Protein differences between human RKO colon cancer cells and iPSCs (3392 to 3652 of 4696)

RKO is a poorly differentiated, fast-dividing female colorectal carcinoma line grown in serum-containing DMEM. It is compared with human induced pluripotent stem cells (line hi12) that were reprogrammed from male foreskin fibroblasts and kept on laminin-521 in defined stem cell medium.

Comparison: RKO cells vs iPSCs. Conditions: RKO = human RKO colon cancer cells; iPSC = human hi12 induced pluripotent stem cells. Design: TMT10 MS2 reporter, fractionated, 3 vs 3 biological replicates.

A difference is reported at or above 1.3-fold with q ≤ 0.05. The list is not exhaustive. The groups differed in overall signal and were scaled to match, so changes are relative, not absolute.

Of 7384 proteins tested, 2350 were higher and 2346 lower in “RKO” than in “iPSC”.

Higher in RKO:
* COPS2 [P61201] | 1.5×, 3/3 agree, q=4e-08
* SNRPA [P09012] | 1.5×, 3/3 agree, q=5e-08
* TRAM1 [Q15629] | 1.5×, 3/3 agree, q=6e-05
* LANCL2 [Q9NS86] | 1.5×, 3/3 agree, q=1e-06
* FAF1 [Q9UNN5] | 1.5×, 3/3 agree, q=6e-08
* SRP68 [Q9UHB9] | 1.5×, 3/3 agree, q=6e-08
* RPA3 [P35244] | 1.5×, 3/3 agree, q=2e-06
* GCC1 [Q96CN9] | 1.5×, 3/3 agree, q=5e-08
* ZC2HC1A [Q96GY0] | 1.5×, 3/3 agree, q=6e-08
* SLC37A4 [O43826] | 1.5×, 3/3 agree, q=1e-05
* EPB41L1 [Q9H4G0] | 1.5×, 3/3 agree, q=9e-06
* WDR41 [Q9HAD4] | 1.5×, 3/3 agree, q=0.0001
* PRDM10 [Q9NQV6] | 1.5×, 3/3 agree, q=0.0002
* AP2S1 [P53680] | 1.5×, 3/3 agree, q=9e-05
* PTCD2 [Q8WV60] | 1.5×, 3/3 agree, q=0.007
* POLR2K [P53803] | 1.5×, 3/3 agree, q=3e-05
* SDF2L1 [Q9HCN8] | 1.5×, 3/3 agree, q=5e-06
* PGM1 [P36871] | 1.5×, 3/3 agree, q=7e-08
* LAMTOR3 [Q9UHA4] | 1.5×, 3/3 agree, q=7e-05
* RP9 [Q8TA86] | 1.5×, 3/3 agree, q=0.001
* ANKHD1 [Q8IWZ3] | 1.5×, 3/3 agree, q=6e-08
* PPME1 [Q9Y570] | 1.5×, 3/3 agree, q=7e-08
* EEF1A1/EEF1A1P5 [P68104] | 1.5×, 3/3 agree, q=7e-06
* HEXA [P06865] | 1.5×, 3/3 agree, q=2e-06
* NAGA [P17050] | 1.5×, 3/3 agree, q=9e-05
* MAP3K2 [Q9Y2U5] | 1.5×, 3/3 agree, q=2e-05
* EBNA1BP2 [Q99848] | 1.5×, 3/3 agree, q=5e-08
* RPL9 [P32969] | 1.5×, 3/3 agree, q=7e-08
* TXN [P10599] | 1.5×, 3/3 agree, q=7e-08
* LARP4B [Q92615] | 1.5×, 3/3 agree, q=6e-08
* CHMP7 [Q8WUX9] | 1.5×, 3/3 agree, q=4e-07
* PI4KA [P42356] | 1.5×, 3/3 agree, q=1e-06
* NSUN2 [Q08J23] | 1.5×, 3/3 agree, q=6e-08
* SF3B3 [Q15393] | 1.5×, 3/3 agree, q=7e-08
* EIF1 [P41567] | 1.5×, 3/3 agree, q=1e-07
* SURF6 [O75683] | 1.5×, 3/3 agree, q=6e-08
* PDPR [Q8NCN5] | 1.5×, 3/3 agree, q=4e-08
* STRN3 [Q13033] | 1.5×, 3/3 agree, q=2e-07
* EPC2 [Q52LR7] | 1.5×, 3/3 agree, q=0.03
* ERI1 [Q8IV48] | 1.5×, 3/3 agree, q=7e-06
* ILF2 [Q12905] | 1.5×, 3/3 agree, q=1e-05
* USP34 [Q70CQ2] | 1.5×, 3/3 agree, q=6e-06
* GOPC [Q9HD26] | 1.5×, 3/3 agree, q=3e-07
* CCDC97 [Q96F63] | 1.5×, 3/3 agree, q=0.0007
* BPNT2 [Q9NX62] | 1.5×, 3/3 agree, q=3e-06
* LMBRD2 [Q68DH5] | 1.5×, 3/3 agree, q=2e-05
* DDX46 [Q7L014] | 1.5×, 3/3 agree, q=8e-08
* GORASP2 [Q9H8Y8] | 1.5×, 3/3 agree, q=1e-07
* ZC3H7A [Q8IWR0] | 1.5×, 3/3 agree, q=5e-06
* NOP14 [P78316] | 1.5×, 3/3 agree, q=1e-07
* SENP1 [Q9P0U3] | 1.5×, 3/3 agree, q=5e-06
* SLC15A4 [Q8N697] | 1.5×, 3/3 agree, q=0.009
* SLC31A1 [O15431] | 1.5×, 3/3 agree, q=0.0007
* SCYL2 [Q6P3W7] | 1.5×, 3/3 agree, q=2e-06
* ISCA1 [Q9BUE6] | 1.5×, 3/3 agree, q=0.0001
* CCDC43 [Q96MW1] | 1.5×, 3/3 agree, q=1e-06
* EEF1AKMT1 [Q8WVE0] | 1.5×, 3/3 agree, q=0.0006
* DR1 [Q01658] | 1.5×, 3/3 agree, q=7e-06
* GINS2 [Q9Y248] | 1.5×, 3/3 agree, q=0.001
* TRIP12 [Q14669] | 1.5×, 3/3 agree, q=8e-08
* PTGR1 [Q14914] | 1.5×, 3/3 agree, q=1e-07
* OSBPL5 [Q9H0X9] | 1.5×, 3/3 agree, q=2e-05
* BLOC1S5 [Q8TDH9] | 1.5×, 3/3 agree, q=0.008
* ARIH1 [Q9Y4X5] | 1.5×, 3/3 agree, q=3e-07
* AMOTL2 [Q9Y2J4] | 1.5×, 3/3 agree, q=0.0003
* LRRC57 [Q8N9N7] | 1.5×, 3/3 agree, q=0.001
* EEF1B2 [P24534] | 1.5×, 3/3 agree, q=2e-07
* SPTY2D1 [Q68D10] | 1.5×, 3/3 agree, q=7e-07
* ERLEC1 [Q96DZ1] | 1.5×, 3/3 agree, q=8e-07
* CALCOCO2 [Q13137] | 1.5×, 3/3 agree, q=2e-07
* HTATSF1 [O43719] | 1.5×, 3/3 agree, q=7e-07
* GOLGA7 [Q7Z5G4] | 1.5×, 3/3 agree, q=8e-08
* SIVA1 [O15304] | 1.5×, 3/3 agree, q=9e-07
* LRCH3 [Q96II8] | 1.5×, 3/3 agree, q=2e-05
* ROCK2 [O75116] | 1.5×, 3/3 agree, q=9e-08
* PARL [Q9H300] | 1.5×, 3/3 agree, q=0.0001
* HDGF [P51858] | 1.5×, 3/3 agree, q=5e-08
* ELP1 [O95163] | 1.5×, 3/3 agree, q=9e-08
* GPHN [Q9NQX3] | 1.5×, 3/3 agree, q=2e-06
* TENT4B [Q8NDF8] | 1.5×, 3/3 agree, q=1e-07
* EIF2S1 [P05198] | 1.5×, 3/3 agree, q=9e-08
* FAM20B [O75063] | 1.5×, 3/3 agree, q=0.0002
* CSRP1 [P21291] | 1.5×, 3/3 agree, q=3e-06
* TRIR [Q9BQ61] | 1.5×, 3/3 agree, q=9e-08
* ETF1 [P62495] | 1.5×, 3/3 agree, q=9e-06
* ARMC1 [Q9NVT9] | 1.5×, 3/3 agree, q=2e-06
* EXOSC10 [Q01780] | 1.5×, 3/3 agree, q=9e-08
* ZDHHC13 [Q8IUH4] | 1.5×, 3/3 agree, q=0.0001
* KIF5B [P33176] | 1.5×, 3/3 agree, q=1e-07
* AP1G1 [O43747] | 1.5×, 3/3 agree, q=1e-07
* PLIN3 [O60664] | 1.5×, 3/3 agree, q=1e-07
* MYH9 [P35579] | 1.5×, 3/3 agree, q=1e-07
* C6orf47 [O95873] | 1.5×, 3/3 agree, q=2e-05
* SCAF4 [O95104] | 1.5×, 3/3 agree, q=7e-08
* NIPSNAP2 [O75323] | 1.5×, 3/3 agree, q=2e-05
* ERI3 [O43414] | 1.5×, 3/3 agree, q=8e-05
* NDUFA5 [Q16718] | 1.5×, 3/3 agree, q=1e-06
* KPNA6 [O60684] | 1.5×, 3/3 agree, q=1e-07
* CHMP4B [Q9H444] | 1.5×, 3/3 agree, q=1e-07
* SLC4A7 [Q9Y6M7] | 1.5×, 3/3 agree, q=4e-06
* TBC1D9B [Q66K14] | 1.5×, 3/3 agree, q=2e-06
* GFER [P55789] | 1.5×, 3/3 agree, q=4e-06
* APBB1 [O00213] | 1.5×, 3/3 agree, q=0.007
* NTPCR [Q9BSD7] | 1.5×, 3/3 agree, q=5e-06
* MTSS2 [Q765P7] | 1.5×, 3/3 agree, q=0.0006
* REEP4 [Q9H6H4] | 1.5×, 3/3 agree, q=2e-05
* TOP1 [P11387] | 1.5×, 3/3 agree, q=1e-07
* COG5 [Q9UP83] | 1.5×, 3/3 agree, q=1e-06
* FBXW2 [Q9UKT8] | 1.5×, 3/3 agree, q=0.0004
* PPHLN1 [F8W0Q9] | 1.5×, 3/3 agree, q=6e-07
* NUP54 [Q7Z3B4] | 1.5×, 3/3 agree, q=7e-07
* TNPO3 [Q9Y5L0] | 1.5×, 3/3 agree, q=4e-05
* SH3GLB1 [Q9Y371] | 1.5×, 3/3 agree, q=2e-06
* HINT3 [Q9NQE9] | 1.5×, 3/3 agree, q=2e-06
* HDHD5 [Q9BXW7] | 1.5×, 3/3 agree, q=1e-05
* XRCC4 [Q13426] | 1.5×, 3/3 agree, q=4e-07
* RPS6KA5 [O75582] | 1.5×, 3/3 agree, q=0.0002
* HMGB2 [P26583] | 1.5×, 3/3 agree, q=5e-07
* KNL1 [Q8NG31] | 1.5×, 3/3 agree, q=1e-07
* SLC25A5 [P05141] | 1.5×, 3/3 agree, q=1e-07
* UBXN6 [Q9BZV1] | 1.5×, 3/3 agree, q=5e-07
* UBIAD1 [Q9Y5Z9] | 1.5×, 3/3 agree, q=0.02
* BORCS7 [Q96B45] | 1.5×, 3/3 agree, q=0.0003
* HMGN2 [P05204] | 1.5×, 3/3 agree, q=3e-05
* SDHB [P21912] | 1.5×, 3/3 agree, q=1e-07
* TM9SF3 [Q9HD45] | 1.5×, 3/3 agree, q=3e-07
* SREK1 [Q8WXA9] | 1.5×, 3/3 agree, q=5e-07
* ACTN1 [P12814] | 1.5×, 3/3 agree, q=1e-07
* TXLNA [P40222] | 1.5×, 3/3 agree, q=1e-07
* TOPBP1 [Q92547] | 1.5×, 3/3 agree, q=2e-07

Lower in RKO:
* CLSTN1 [O94985] | 1.6×, 3/3 agree, q=8e-06
* PDZD11 [Q5EBL8] | 1.6×, 3/3 agree, q=4e-05
* IQCB1 [Q15051] | 1.6×, 3/3 agree, q=0.0001
* ATP6AP2 [O75787] | 1.6×, 3/3 agree, q=4e-07
* CEP152 [O94986] | 1.6×, 3/3 agree, q=0.02
* SSH3 [Q8TE77] | 1.6×, 3/3 agree, q=2e-06
* GABPB1 [Q06547] | 1.6×, 3/3 agree, q=1e-07
* ECH1 [Q13011] | 1.6×, 3/3 agree, q=1e-06
* XPR1 [Q9UBH6] | 1.6×, 3/3 agree, q=0.0007
* GLA [P06280] | 1.6×, 3/3 agree, q=2e-07
* GLB1 [P16278] | 1.6×, 3/3 agree, q=2e-06
* SVIL [O95425] | 1.6×, 3/3 agree, q=7e-07
* MED20 [Q9H944] | 1.6×, 3/3 agree, q=3e-05
* PACSIN2 [Q9UNF0] | 1.6×, 3/3 agree, q=4e-08
* BLM [P54132] | 1.6×, 3/3 agree, q=1e-07
* CKS1B [P61024] | 1.6×, 3/3 agree, q=0.0004
* SIX4 [Q9UIU6] | 1.6×, 3/3 agree, q=4e-05
* MAP2K2 [P36507] | 1.6×, 3/3 agree, q=4e-07
* HNRNPU [Q00839] | 1.6×, 3/3 agree, q=5e-08
* CSPG4 [Q6UVK1] | 1.6×, 3/3 agree, q=0.001
* COQ8B [Q96D53] | 1.6×, 3/3 agree, q=1e-07
* NIT1 [Q86X76] | 1.6×, 3/3 agree, q=2e-06
* MIA3 [Q5JRA6] | 1.6×, 3/3 agree, q=5e-08
* PPM1L [Q5SGD2] | 1.6×, 3/3 agree, q=0.03
* LYPLA2 [O95372] | 1.6×, 3/3 agree, q=2e-07
* DNAJB6 [O75190] | 1.6×, 3/3 agree, q=2e-07
* IFT74 [Q96LB3] | 1.6×, 3/3 agree, q=2e-06
* TCF3 [P15923] | 1.6×, 3/3 agree, q=3e-07
* STK26 [Q9P289] | 1.6×, 3/3 agree, q=2e-07
* ATRIP [Q8WXE1] | 1.6×, 3/3 agree, q=0.001
* SUV39H1 [O43463] | 1.6×, 3/3 agree, q=3e-06
* TP53I3 [Q53FA7] | 1.6×, 3/3 agree, q=7e-06
* ERC1 [Q8IUD2] | 1.6×, 3/3 agree, q=1e-07
* ECT2 [Q9H8V3] | 1.6×, 3/3 agree, q=5e-08
* KLHL25 [Q9H0H3] | 1.6×, 3/3 agree, q=7e-05
* NDEL1 [Q9GZM8] | 1.6×, 3/3 agree, q=7e-05
* ASPSCR1 [Q9BZE9] | 1.6×, 3/3 agree, q=3e-06
* DAB2IP [Q5VWQ8] | 1.6×, 3/3 agree, q=9e-08
* CSTF2T [Q9H0L4] | 1.6×, 3/3 agree, q=4e-08
* JPH1 [Q9HDC5] | 1.6×, 3/3 agree, q=2e-07
* RAB8B [Q92930] | 1.6×, 3/3 agree, q=9e-07
* H2AC18/H2AC20 [Q6FI13] | 1.6×, 3/3 agree, q=0.002
* DYM [Q7RTS9] | 1.6×, 3/3 agree, q=7e-06
* TM9SF2 [Q99805] | 1.5×, 3/3 agree, q=1e-06
* KANK2 [Q63ZY3] | 1.5×, 3/3 agree, q=1e-06
* MTA1 [Q13330] | 1.5×, 3/3 agree, q=1e-06
* PTGR2 [Q8N8N7] | 1.5×, 3/3 agree, q=6e-05
* PAK1 [Q13153] | 1.5×, 3/3 agree, q=2e-06
* C1GALT1 [Q9NS00] | 1.5×, 3/3 agree, q=4e-07
* INTS3 [Q68E01] | 1.5×, 3/3 agree, q=1e-07
* ZBED1 [O96006] | 1.5×, 3/3 agree, q=9e-05
* CARD19 [Q96LW7] | 1.5×, 3/3 agree, q=0.0008
* DHPS [P49366] | 1.5×, 3/3 agree, q=6e-06
* LMF2 [Q9BU23] | 1.5×, 3/3 agree, q=4e-06
* WASHC3 [Q9Y3C0] | 1.5×, 3/3 agree, q=0.01
* PDCL [Q13371] | 1.5×, 3/3 agree, q=1e-06
* WDR1 [O75083] | 1.5×, 3/3 agree, q=7e-08
* ZNF644 [Q9H582] | 1.5×, 3/3 agree, q=2e-06
* MRPL58 [Q14197] | 1.5×, 3/3 agree, q=7e-06
* RPL14 [P50914] | 1.5×, 3/3 agree, q=5e-08
* PKP4 [Q99569] | 1.5×, 3/3 agree, q=1e-07
* KHDC4 [Q7Z7F0] | 1.5×, 3/3 agree, q=2e-06
* ASB3 [Q9Y575] | 1.5×, 3/3 agree, q=2e-05
* PALD1 [Q9ULE6] | 1.5×, 3/3 agree, q=5e-07
* ING1 [Q9UK53] | 1.5×, 3/3 agree, q=6e-08
* CTDP1 [Q9Y5B0] | 1.5×, 3/3 agree, q=2e-07
* PABPC4 [Q13310] | 1.5×, 3/3 agree, q=6e-08
* TRIM16 [O95361] | 1.5×, 3/3 agree, q=0.0005
* ATXN7L3 [Q14CW9] | 1.5×, 3/3 agree, q=0.0002
* CPAP [Q9HC77] | 1.5×, 3/3 agree, q=2e-05
* ZNF3 [P17036] | 1.5×, 3/3 agree, q=0.02
* CIT [O14578] | 1.5×, 3/3 agree, q=7e-08
* ALDH16A1 [Q8IZ83] | 1.5×, 3/3 agree, q=6e-08
* R3HDM2 [Q9Y2K5] | 1.5×, 3/3 agree, q=0.0004
* GOLPH3L [Q9H4A5] | 1.5×, 3/3 agree, q=1e-07
* PAM [P19021] | 1.5×, 3/3 agree, q=0.0002
* CENPF [P49454] | 1.5×, 3/3 agree, q=7e-08
* UBAC2 [Q8NBM4] | 1.5×, 3/3 agree, q=0.002
* CRELD1 [Q96HD1] | 1.5×, 3/3 agree, q=4e-05
* CENPH [Q9H3R5] | 1.5×, 3/3 agree, q=6e-08
* IFT88 [Q13099] | 1.5×, 3/3 agree, q=0.0002
* SP3 [Q02447] | 1.5×, 3/3 agree, q=0.0002
* RPS6KC1 [Q96S38] | 1.5×, 3/3 agree, q=0.006
* DNAJC10 [Q8IXB1] | 1.5×, 3/3 agree, q=7e-08
* MYO5C [Q9NQX4] | 1.5×, 3/3 agree, q=3e-06
* CRACD [Q6ZU35] | 1.5×, 3/3 agree, q=6e-06
* POF1B [Q8WVV4] | 1.5×, 3/3 agree, q=3e-05
* EIPR1 [Q53HC9] | 1.5×, 3/3 agree, q=8e-07
* DAB2 [P98082] | 1.5×, 3/3 agree, q=0.0009
* CPSF6 [Q16630] | 1.5×, 3/3 agree, q=1e-07
* ORC3 [Q9UBD5] | 1.5×, 3/3 agree, q=8e-07
* PTBP1 [P26599] | 1.5×, 3/3 agree, q=7e-08
* ACSL5 [Q9ULC5] | 1.5×, 3/3 agree, q=0.0003
* NRBF2 [Q96F24] | 1.5×, 3/3 agree, q=2e-07
* TARBP2 [Q15633] | 1.5×, 3/3 agree, q=1e-06
* UPRT [Q96BW1] | 1.5×, 3/3 agree, q=0.001
* MRE11 [P49959] | 1.5×, 3/3 agree, q=8e-08
* SCEL [O95171] | 1.5×, 3/3 agree, q=0.005
* MGA [Q8IWI9] | 1.5×, 3/3 agree, q=5e-06
* GTF3A [Q92664] | 1.5×, 3/3 agree, q=0.0007
* SH3BGRL2 [Q9UJC5] | 1.5×, 3/3 agree, q=0.0003
* EIF4E2 [O60573] | 1.5×, 3/3 agree, q=7e-06
* SUCO [Q9UBS9] | 1.5×, 3/3 agree, q=0.002
* ATIC [P31939] | 1.5×, 3/3 agree, q=7e-08
* MYL3/MYL1 [P08590] | 1.5×, 3/3 agree, q=0.0002
* DNAJC17 [Q9NVM6] | 1.5×, 3/3 agree, q=1e-06
* AGPS [O00116] | 1.5×, 3/3 agree, q=7e-08
* ARMC6 [Q6NXE6] | 1.5×, 3/3 agree, q=9e-08
* GOT1 [P17174] | 1.5×, 3/3 agree, q=7e-07
* DGKZ [Q13574] | 1.5×, 3/3 agree, q=7e-05
* TAF8 [Q7Z7C8] | 1.5×, 3/3 agree, q=0.0009
* CEP170B [Q9Y4F5] | 1.5×, 3/3 agree, q=4e-07
* NUMB [P49757] | 1.5×, 3/3 agree, q=3e-06
* HNRNPM [P52272] | 1.5×, 3/3 agree, q=6e-08
* LRRC45 [Q96CN5] | 1.5×, 3/3 agree, q=2e-06
* DENR [O43583] | 1.5×, 3/3 agree, q=2e-06
* RALGAPA1 [Q6GYQ0] | 1.5×, 3/3 agree, q=0.0005
* RPF2 [Q9H7B2] | 1.5×, 3/3 agree, q=6e-08
* ZW10 [O43264] | 1.5×, 3/3 agree, q=2e-06
* MAD1L1 [Q9Y6D9] | 1.5×, 3/3 agree, q=8e-08
* POLR3K [Q9Y2Y1] | 1.5×, 3/3 agree, q=0.0004
* RPL27A [P46776] | 1.5×, 3/3 agree, q=2e-06
* FOXO3/FOXO6 [O43524] | 1.5×, 3/3 agree, q=0.002
* PMVK [Q15126] | 1.5×, 3/3 agree, q=2e-07
* WBP4 [O75554] | 1.5×, 3/3 agree, q=3e-06
* RPS2 [P15880] | 1.5×, 3/3 agree, q=1e-05
* QRICH1 [Q2TAL8] | 1.5×, 3/3 agree, q=5e-06
* ARHGAP35 [Q9NRY4] | 1.5×, 3/3 agree, q=9e-08
* CEP131 [Q9UPN4] | 1.5×, 3/3 agree, q=8e-08
* CLP1 [Q92989] | 1.5×, 3/3 agree, q=0.0002
* PEAK1 [Q9H792] | 1.5×, 3/3 agree, q=6e-06